Title: XP_020942455.1 (40S ribosomal protein S2) in Sus scrofa

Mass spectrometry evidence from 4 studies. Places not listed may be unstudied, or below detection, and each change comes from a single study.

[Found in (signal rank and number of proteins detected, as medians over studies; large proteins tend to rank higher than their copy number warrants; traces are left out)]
- muscle satellite cells [no. 84 of 2700 (1 study)]
- maxillary alveolar bone [no. 140 of 430 (1 study)]
- skeletal muscle (thigh) [no. 330 of 1700 (1 study)]
- skeletal muscle (upper arm) [no. 320 of 1600 (1 study)]
- mandibular alveolar bone [no. 170 of 400 (1 study)]
- skeletal muscle [no. 440 of 1800 (2 studies, 380 to 510)]
- heart [no. 500 of 1700 (1 study)]
- triceps brachii muscle [no. 410 of 950 (1 study)]
- biceps femoris muscle [no. 420 of 910 (1 study)]